## Candida albicans APE2 Aminopeptidase 2

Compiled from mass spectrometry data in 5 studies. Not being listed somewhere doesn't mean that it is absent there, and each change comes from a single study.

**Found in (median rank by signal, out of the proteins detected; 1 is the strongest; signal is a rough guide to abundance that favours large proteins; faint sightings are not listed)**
cultured cells [rank 140 of 3600 (3 studies, 140 to 300)]
bone marrow-derived macrophages (Mus musculus with Candida albicans) [rank 820 of 9300 (1 study)]

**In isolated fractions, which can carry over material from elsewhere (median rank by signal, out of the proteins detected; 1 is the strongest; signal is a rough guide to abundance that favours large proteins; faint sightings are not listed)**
cultured cells, mitochondria [rank 220 of 2000 (1 study)]